XP_003353842.1, stress-induced-phosphoprotein 1 in Sus scrofa

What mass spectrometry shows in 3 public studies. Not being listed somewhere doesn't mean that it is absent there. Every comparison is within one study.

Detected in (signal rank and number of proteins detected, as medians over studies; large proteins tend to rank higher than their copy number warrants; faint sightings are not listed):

• skeletal muscle (thigh) | no. 300 of 1700 (1 study)
• skeletal muscle | no. 330 of 1800 (2 studies, 230 to 440)
• skeletal muscle (upper arm) | no. 320 of 1600 (1 study)
• heart | no. 370 of 1300 (2 studies, 280 to 450)
• muscle satellite cells | no. 570 of 2700 (1 study)
• triceps brachii muscle | no. 400 of 950 (1 study)
• biceps femoris muscle | no. 460 of 910 (1 study)

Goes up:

• skeletal muscle of domestic pigs; DMD exon 52 deletion vs wild type, 4 months old: 1.7x (n=4)